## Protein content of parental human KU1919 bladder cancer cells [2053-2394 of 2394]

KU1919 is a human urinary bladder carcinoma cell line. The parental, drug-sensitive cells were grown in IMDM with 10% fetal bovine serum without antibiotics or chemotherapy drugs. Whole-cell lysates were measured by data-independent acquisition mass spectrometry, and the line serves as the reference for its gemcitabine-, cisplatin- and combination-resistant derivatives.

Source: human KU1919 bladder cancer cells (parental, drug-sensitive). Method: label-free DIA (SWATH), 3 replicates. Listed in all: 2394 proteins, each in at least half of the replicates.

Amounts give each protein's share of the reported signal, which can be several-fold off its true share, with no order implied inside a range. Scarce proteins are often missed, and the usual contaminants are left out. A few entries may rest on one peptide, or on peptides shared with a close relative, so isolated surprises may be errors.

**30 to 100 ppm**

| gene name | description |
| --- | --- |
| AAAS | Aladin |
| ACAA1 | 3-ketoacyl-CoA thiolase, peroxisomal |
| ACAD9 | Complex I assembly factor ACAD9, mitochondrial |
| ACOX1 | Peroxisomal acyl-coenzyme A oxidase 1 |
| ACSL3 | Fatty acid CoA ligase Acsl3 |
| ACTR1A | Alpha-centractin |
| ADAR | Double-stranded RNA-specific adenosine deaminase |
| ADD1 | Alpha-adducin |
| ADD3 | Gamma-adducin |
| ADGRE5 | Adhesion G protein-coupled receptor E5 |
| AGFG1 | Arf-GAP domain and FG repeat-containing protein 1 |
| AGPS | Alkyldihydroxyacetonephosphate synthase, peroxisomal |
| AGRN | Agrin |
| ALDH3A2 | Aldehyde dehydrogenase family 3 member A2 |
| ANKFY1 | Rabankyrin-5 |
| ANXA3 | Annexin A3 |
| ANXA6 | Annexin A6 |
| AP3D1 | AP-3 complex subunit delta-1 |
| APPL1 | DCC-interacting protein 13-alpha |
| AQR | RNA helicase aquarius |
| ARG1 | Arginase-1 |
| ARHGAP17 | Rho GTPase-activating protein 17 |
| ARMC6 | Armadillo repeat-containing protein 6 |
| ASL | Argininosuccinate lyase |
| ATP2A2 | Sarcoplasmic/endoplasmic reticulum calcium ATPase 2 |
| ATXN10 | Ataxin-10 |
| BAIAP2 | BAR/IMD domain-containing adapter protein 2 |
| BIN1 | Myc box-dependent-interacting protein 1 |
| BRD4 | Bromodomain-containing protein 4 |
| BZW2 | eIF5-mimic protein 1 |
| CANX | Calnexin |
| CAPZA2 | F-actin-capping protein subunit alpha-2 |
| CC2D1A | Coiled-coil and C2 domain-containing protein 1A |
| CD109 | CD109 antigen |
| CGN | Cingulin |
| CHAMP1 | Chromosome alignment-maintaining phosphoprotein 1 |
| CHCHD6 | MICOS complex subunit MIC25 |
| CHMP4C | Charged multivesicular body protein 4c |
| CKAP5 | Cytoskeleton-associated protein 5 |
| CLASP1 | CLIP-associating protein 1 |
| CLIP1 | CAP-Gly domain-containing linker protein 1 |
| CNOT1 | CCR4-NOT transcription complex subunit 1 |
| COIL | Coilin |
| COL6A1 | Collagen alpha-1(VI) chain |
| COL6A2 | Collagen alpha-2(VI) chain |
| COPS5 | COP9 signalosome complex subunit 5 |
| CORO1A | Coronin-1A |
| CORO7 | Coronin-7 |
| CREG1 | Protein CREG1 |
| CRNKL1 | Crooked neck-like protein 1 |
| CTBP1 | C-terminal-binding protein 1 |
| CTNNBL1 | Beta-catenin-like protein 1 |
| CUL3 | Cullin-3 |
| CXADR | Coxsackievirus and adenovirus receptor |
| CYB5R3 | NADH-cytochrome b5 reductase 3 |
| CYFIP1 | Cytoplasmic FMR1-interacting protein 1 |
| DARS2 | Aspartate--tRNA ligase, mitochondrial |
| DCPS | m7GpppX diphosphatase |
| DCTN4 | Dynactin subunit 4 |
| DDX50 | ATP-dependent RNA helicase DDX50 |
| DES | Desmin |
| DHCR7 | 7-dehydrocholesterol reductase |
| DHX36 | ATP-dependent DNA/RNA helicase DHX36 |
| DHX38 | Pre-mRNA-splicing factor ATP-dependent RNA helicase PRP16 |
| DIAPH1 | Protein diaphanous homolog 1 |
| DNAJC13 | DnaJ homolog subfamily C member 13 |
| DNAJC7 | DnaJ homolog subfamily C member 7 |
| DNM2 | Dynamin-2 |
| DNMT1 | DNA (cytosine-5)-methyltransferase 1 |
| DNPEP | Aspartyl aminopeptidase |
| DPF2 | Zinc finger protein ubi-d4 |
| ECPAS | Proteasome adapter and scaffold protein ECM29 |
| EEF1A2 | Elongation factor 1-alpha 2 |
| EHD2 | EH domain-containing protein 2 |
| ELP1 | Elongator complex protein 1 |
| ELP2 | Elongator complex protein 2 |
| EMC1 | ER membrane protein complex subunit 1 |
| EPM2AIP1 | EPM2A-interacting protein 1 |
| EPN1 | Epsin-1 |
| EPS8L2 | Epidermal growth factor receptor kinase substrate 8-like protein 2 |
| ERAP1 | Endoplasmic reticulum aminopeptidase 1 |
| ERLIN2 | Erlin-2 |
| ERMP1 | Endoplasmic reticulum metallopeptidase 1 |
| ESRP1 | Epithelial splicing regulatory protein 1 |
| EXOC3 | Exocyst complex component 3 |
| EXOC4 | Exocyst complex component 4 |
| FAHD2A | Oxaloacetate tautomerase FAHD2A, mitochondrial |
| FAM107B | Protein FAM107B |
| FAM114A2 | Protein FAM114A2 |
| FAM120A | Constitutive coactivator of PPAR-gamma-like protein 1 |
| FAM83H | Protein FAM83H |
| FDFT1 | Squalene synthase |
| FDXR | NADPH:adrenodoxin oxidoreductase, mitochondrial |
| FLOT1 | Flotillin-1 |
| FLYWCH2 | FLYWCH family member 2 |
| FN3KRP | Ketosamine-3-kinase |
| FRMD8 | FERM domain-containing protein 8 |
| GALM | Galactose mutarotase |
| GAPVD1 | GTPase-activating protein and VPS9 domain-containing protein 1 |
| GBE1 | 1,4-alpha-glucan-branching enzyme |
| GCLC | Glutamate--cysteine ligase catalytic subunit |
| GLB1 | Beta-galactosidase |
| GLIPR2 | Golgi-associated plant pathogenesis-related protein 1 |
| GLYR1 | Cytokine-like nuclear factor N-PAC |
| GMDS | GDP-mannose 4,6 dehydratase |
| GMFB | Glia maturation factor beta |
| GNB4 | Guanine nucleotide-binding protein subunit beta-4 |
| GNL3 | Guanine nucleotide-binding protein-like 3 |
| GOPC | Golgi-associated PDZ and coiled-coil motif-containing protein |
| GPC1 | Glypican-1 |
| GPD1L | Glycerol-3-phosphate dehydrogenase 1-like protein |
| GSN | Gelsolin |
| GTF3C1 | General transcription factor 3C polypeptide 1 |
| GYS1 | Glycogen [starch] synthase, muscle |
| HAAO | 3-hydroxyanthranilate 3,4-dioxygenase |
| HEBP1 | Heme-binding protein 1 |
| HIBCH | 3-hydroxyisobutyryl-CoA hydrolase, mitochondrial |
| HIP1R | Huntingtin-interacting protein 1-related protein |
| HMOX2 | Heme oxygenase 2 |
| HNRNPLL | Heterogeneous nuclear ribonucleoprotein L-like |
| HTATIP2 | Protein HTATIP2 |
| IGF2R | Cation-independent mannose-6-phosphate receptor |
| INPP4B | Inositol polyphosphate 4-phosphatase type II |
| ISG15 | Ubiquitin-like protein ISG15 |
| ITGAV | Integrin alpha-V |
| ITSN1 | Intersectin-1 |
| KPNA4 | Importin subunit alpha-3 |
| KYAT3 | Kynurenine--oxoglutarate transaminase 3 |
| LACTB2 | Endoribonuclease LACTB2 |
| LAMB2 | Laminin subunit beta-2 |
| LAMB3 | Laminin subunit beta-3 |
| LAMC1 | Laminin subunit gamma-1 |
| LAMTOR1 | Ragulator complex protein LAMTOR1 |
| LARP7 | La-related protein 7 |
| LEMD2 | LEM domain-containing protein 2 |
| LEO1 | RNA polymerase-associated protein LEO1 |
| LLGL1 | Lethal(2) giant larvae protein homolog 1 |
| LLGL2 | LLGL scribble cell polarity complex component 2 |
| LMO7 | LIM domain only protein 7 |
| LRP1 | Prolow-density lipoprotein receptor-related protein 1 |
| LRRC59 | Leucine-rich repeat-containing protein 59 |
| LSM2 | U6 snRNA-associated Sm-like protein LSm2 |
| LSS | Lanosterol synthase |
| LYAR | Cell growth-regulating nucleolar protein |
| MACF1 | Microtubule-actin cross-linking factor 1, isoforms 1/2/3/4/5 |
| MAN2B1 | Lysosomal alpha-mannosidase |
| MAP1A | Microtubule-associated protein 1A |
| MAP1S | Microtubule-associated protein 1S |
| MAP2K1 | Dual specificity mitogen-activated protein kinase kinase 1 |
| MAP2K3 | Dual specificity mitogen-activated protein kinase kinase 3 |
| MAPK14 | Mitogen-activated protein kinase 14 |
| MARK2 | Serine/threonine-protein kinase MARK2 |
| MAX | Protein max |
| MDK | Midkine |
| MEAK7 | MTOR-associated protein MEAK7 |
| MIX23 | Protein MIX23 |
| MRI1 | Methylthioribose-1-phosphate isomerase |
| MRPL58 | Large ribosomal subunit protein mL62 |
| MRPS30 | Large ribosomal subunit protein mL65 |
| MYH11 | Myosin-11 |
| MYH14 | Myosin-14 |
| NAGA | Alpha-N-acetylgalactosaminidase |
| NAMPT | Nicotinamide phosphoribosyltransferase |
| NCLN | BOS complex subunit NCLN |
| NDRG1 | Protein NDRG1 |
| NDUFA8 | NADH dehydrogenase [ubiquinone] 1 alpha subcomplex subunit 8 |
| NECTIN2 | Nectin-2 |
| NELFB | Negative elongation factor B |
| NFKB2 | Nuclear factor NF-kappa-B p100 subunit |
| NIPSNAP1 | Protein NipSnap homolog 1 |
| NPLOC4 | Nuclear protein localization protein 4 homolog |
| NPTN | Neuroplastin |
| NRBP1 | Nuclear receptor-binding protein |
| NUCB2 | Nucleobindin-2 |
| NUDT19 | Acyl-coenzyme A diphosphatase NUDT19 |
| NUDT2 | Bis(5'-nucleosyl)-tetraphosphatase [asymmetrical] |
| NUDT4 | Diphosphoinositol polyphosphate phosphohydrolase 2 |
| NUDT9 | ADP-ribose pyrophosphatase, mitochondrial |
| NUP107 | Nuclear pore complex protein Nup107 |
| NUP133 | Nuclear pore complex protein Nup133 |
| OGDH | 2-oxoglutarate dehydrogenase complex component E1 |
| OSBP | Oxysterol-binding protein 1 |
| OSBPL9 | Oxysterol-binding protein-related protein 9 |
| OVCA2 | Esterase OVCA2 |
| PAPSS2 | Bifunctional 3'-phosphoadenosine 5'-phosphosulfate synthase 2 |
| PAXX | Protein PAXX |
| PCK2 | Phosphoenolpyruvate carboxykinase [GTP], mitochondrial |
| PCMT1 | Protein-L-isoaspartate(D-aspartate) O-methyltransferase |
| PCYOX1 | Prenylcysteine oxidase 1 |
| PDIA5 | Protein disulfide-isomerase A5 |
| PDS5A | Sister chromatid cohesion protein PDS5 homolog A |
| PFKL | ATP-dependent 6-phosphofructokinase, liver type |
| PHKG2 | Phosphorylase b kinase gamma catalytic chain, liver/testis isoform |
| PIP4K2A | Phosphatidylinositol 5-phosphate 4-kinase type-2 alpha |
| PKN2 | Serine/threonine-protein kinase N2 |
| PLBD1 | Phospholipase B-like 1 |
| PPA2 | Inorganic pyrophosphatase 2, mitochondrial |
| PPCS | Phosphopantothenate--cysteine ligase |
| PPIL3 | Peptidyl-prolyl cis-trans isomerase-like 3 |
| PRKRA | Interferon-inducible double-stranded RNA-dependent protein kinase activator A |
| PRP4K | Serine/threonine-protein kinase PRP4 homolog |
| PRPS1 | Ribose-phosphate pyrophosphokinase 1 |
| PRPSAP1 | Phosphoribosyl pyrophosphate synthase-associated protein 1 |
| PSME3 | Proteasome activator complex subunit 3 |
| PTK2 | Focal adhesion kinase 1 |
| PTK7 | Inactive tyrosine-protein kinase 7 |
| PTPN11 | Tyrosine-protein phosphatase non-receptor type 11 |
| PYGB | Glycogen phosphorylase, brain form |
| QSOX1 | Sulfhydryl oxidase 1 |
| RABGGTA | Geranylgeranyl transferase type-2 subunit alpha |
| RACGAP1 | Rac GTPase-activating protein 1 |
| RAI14 | Ankycorbin |
| RANBP2 | E3 SUMO-protein ligase RanBP2 |
| RBBP5 | Retinoblastoma-binding protein 5 |
| RBBP7 | Histone-binding protein RBBP7 |
| RBM22 | Pre-mRNA-splicing factor RBM22 |
| RBM3 | RNA-binding protein 3 |
| RFC5 | Replication factor C subunit 5 |
| RHOG | Rho-related GTP-binding protein RhoG |
| RMDN3 | Regulator of microtubule dynamics protein 3 |
| RO60 | RNA-binding protein RO60 |
| RPE | Ribulose-phosphate 3-epimerase |
| RPN2 | Dolichyl-diphosphooligosaccharide--protein glycosyltransferase subunit 2 |
| RPRD1A | Regulation of nuclear pre-mRNA domain-containing protein 1A |
| RPRD2 | Regulation of nuclear pre-mRNA domain-containing protein 2 |
| RPS27L | Ribosomal protein eS27-like |
| RPS6KA3 | Ribosomal protein S6 kinase alpha-3 |
| RTN4 | Reticulon-4 |
| S100A8 | Protein S100-A8 |
| SCAP | Sterol regulatory element-binding protein cleavage-activating protein |
| SCRIB | Protein scribble homolog |
| SEC22B | Vesicle-trafficking protein SEC22b |
| SEC24D | Protein transport protein Sec24D |
| SELENOF | Selenoprotein F |
| SEMA4B | Semaphorin-4B |
| SEPTIN6 | Septin-6 |
| SERPINB8 | Serpin B8 |
| SH3GLB2 | Endophilin-B2 |
| SHMT1 | Serine hydroxymethyltransferase, cytosolic |
| SLC30A1 | Proton-coupled zinc antiporter SLC30A1 |
| SLC44A1 | Choline transporter-like protein 1 |
| SLC7A6OS | Probable RNA polymerase II nuclear localization protein SLC7A6OS |
| SMAD2 | Mothers against decapentaplegic homolog 2 |
| SNX9 | Sorting nexin-9 |
| SPAG7 | Sperm-associated antigen 7 |
| SPTB | Spectrin beta chain, erythrocytic |
| SPTLC1 | Serine palmitoyltransferase 1 |
| STAT2 | Signal transducer and activator of transcription 2 |
| STAT3 | Signal transducer and activator of transcription 3 |
| STRN | Striatin |
| STXBP3 | Syntaxin-binding protein 3 |
| SUMF2 | Inactive C-alpha-formylglycine-generating enzyme 2 |
| SVIL | Supervillin |
| TBK1 | Serine/threonine-protein kinase TBK1 |
| TCEA1 | Transcription elongation factor A protein 1 |
| TGOLN2 | Trans-Golgi network integral membrane protein 2 |
| THBS1 | Thrombospondin-1 |
| THUMPD3 | tRNA (guanine(6)-N(2))-methyltransferase THUMP3 |
| TIMM44 | Mitochondrial import inner membrane translocase subunit TIM44 |
| TMED7 | Transmembrane emp24 domain-containing protein 7 |
| TMEM11 | Transmembrane protein 11, mitochondrial |
| TMX1 | Thioredoxin-related transmembrane protein 1 |
| TNPO2 | Transportin-2 |
| TNPO3 | Transportin-3 |
| TOP2A | DNA topoisomerase 2-alpha |
| TOP2B | DNA topoisomerase 2-beta |
| TOR1AIP1 | Torsin-1A-interacting protein 1 |
| TPMT | Thiopurine S-methyltransferase |
| TPP1 | Tripeptidyl-peptidase 1 |
| TPP2 | Tripeptidyl-peptidase 2 |
| TRIM25 | E3 ubiquitin/ISG15 ligase TRIM25 |
| TRIM56 | E3 ubiquitin-protein ligase TRIM56 |
| TRIOBP | TRIO and F-actin-binding protein |
| TSN | Translin |
| TSNAX | Translin-associated protein X |
| TUBGCP2 | Gamma-tubulin complex component 2 |
| USP11 | Ubiquitin carboxyl-terminal hydrolase 11 |
| USP39 | Ubiquitin carboxyl-terminal hydrolase 39 |
| USP47 | Ubiquitin carboxyl-terminal hydrolase 47 |
| USP8 | Ubiquitin carboxyl-terminal hydrolase 8 |
| UXT | Protein UXT |
| VKORC1 | Vitamin K epoxide reductase complex subunit 1 |
| VPS51 | Vacuolar protein sorting-associated protein 51 homolog |
| WDFY1 | WD repeat and FYVE domain-containing protein 1 |
| WDR11 | WD repeat-containing protein 11 |
| WDR3 | WD repeat-containing protein 3 |
| XPNPEP1 | Xaa-Pro aminopeptidase 1 |
| XPO5 | Exportin-5 |
| YTHDC1 | YTH domain-containing protein 1 |
| ZNF185 | Zinc finger protein 185 |

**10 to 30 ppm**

| gene | description |
| --- | --- |
| AAK1 | AP2-associated protein kinase 1 |
| ASPSCR1 | Tether containing UBX domain for GLUT4 |
| BABAM2 | BRISC and BRCA1-A complex member 2 |
| BAG5 | BAG family molecular chaperone regulator 5 |
| CASP7 | Caspase-7 |
| CCDC22 | Coiled-coil domain-containing protein 22 |
| CCDC97 | Coiled-coil domain-containing protein 97 |
| CEP170 | Centrosomal protein of 170 kDa |
| CLEC3B | Tetranectin |
| CMAS | N-acylneuraminate cytidylyltransferase |
| COMMD3 | COMM domain-containing protein 3 |
| DHRS1 | Dehydrogenase/reductase SDR family member 1 |
| EPS8 | Epidermal growth factor receptor kinase substrate 8 |
| FAM83B | Protein FAM83B |
| FLOT2 | Flotillin-2 |
| GLRX | Glutaredoxin-1 |
| GOLGB1 | Golgin subfamily B member 1 |
| GPX7 | Glutathione peroxidase 7 |
| IFT27 | Intraflagellar transport protein 27 homolog |
| IGF2BP3 | Insulin-like growth factor 2 mRNA-binding protein 3 |
| KANK2 | KN motif and ankyrin repeat domain-containing protein 2 |
| KRI1 | Protein KRI1 homolog |
| METTL13 | eEF1A lysine and N-terminal methyltransferase |
| MSI2 | RNA-binding protein Musashi homolog 2 |
| MYO1D | Unconventional myosin-Id |
| NAA25 | N-alpha-acetyltransferase 25, NatB auxiliary subunit |
| NCBP1 | Nuclear cap-binding protein subunit 1 |
| NCEH1 | Neutral cholesterol ester hydrolase 1 |
| NHLRC2 | NHL repeat-containing protein 2 |
| NUDT16 | U8 snoRNA-decapping enzyme |
| NUP188 | Nucleoporin NUP188 |
| PEX19 | Peroxisomal biogenesis factor 19 |
| PGM3 | Phosphoacetylglucosamine mutase |
| PPL | Periplakin |
| PTPN1 | Tyrosine-protein phosphatase non-receptor type 1 |
| PTPRF | Receptor-type tyrosine-protein phosphatase F |
| PTPRK | Receptor-type tyrosine-protein phosphatase kappa |
| PTTG1IP | Pituitary tumor-transforming gene 1 protein-interacting protein |
| RIGI | Antiviral innate immune response receptor RIG-I |
| SIPA1L3 | Signal-induced proliferation-associated 1-like protein 3 |
| SMS | Spermine synthase |
| SNX4 | Sorting nexin-4 |
| SPAG9 | C-Jun-amino-terminal kinase-interacting protein 4 |
| SPCS1 | Signal peptidase complex subunit 1 |
| TKFC | Triokinase/FMN cyclase |
| TPD52L1 | Tumor protein D53 |
| TST | Thiosulfate sulfurtransferase |
| TUBA4A | Tubulin alpha-4A chain |
| UFL1 | E3 UFM1-protein ligase 1 |
| VPS26B | Vacuolar protein sorting-associated protein 26B |
| WASHC5 | WASH complex subunit 5 |
| WIPF2 | WAS/WASL-interacting protein family member 2 |